**Tc00.1047053507709.90 (Delta(24(24(1)))-sterol reductase), Trypanosoma cruzi [Q4DIV5]**

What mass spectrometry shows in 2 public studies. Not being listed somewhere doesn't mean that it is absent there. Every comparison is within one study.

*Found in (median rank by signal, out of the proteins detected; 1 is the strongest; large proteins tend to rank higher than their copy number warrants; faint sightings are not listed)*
- epimastigotes; #430 of 7500 (1 study)
- trypomastigotes; #600 of 3400 (1 study)
- amastigotes; #1700 of 4700 (1 study)
- cultured cells; #1100 of 1900 (1 study)

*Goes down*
- amastigote vs epimastigote stage, in Trypanosoma cruzi CL Brener parasites: 5.7x (n=8)